# SCO5196 (AIM24 family protein) in Streptomyces coelicolor

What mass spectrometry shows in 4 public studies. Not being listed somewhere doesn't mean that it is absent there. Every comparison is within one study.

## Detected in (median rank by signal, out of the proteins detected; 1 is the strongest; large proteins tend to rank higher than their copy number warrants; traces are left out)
* cultured cells; no. 710 of 1700 (4 studies, 490 to 870)

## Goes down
* strain 2H1I vs wild type [Streptomyces coelicolor colonies grown on SFM agar]: 5.7-fold (n=3)
* strain 9H1A vs wild type [Streptomyces coelicolor colonies grown on SFM agar]: 4.4-fold (n=3)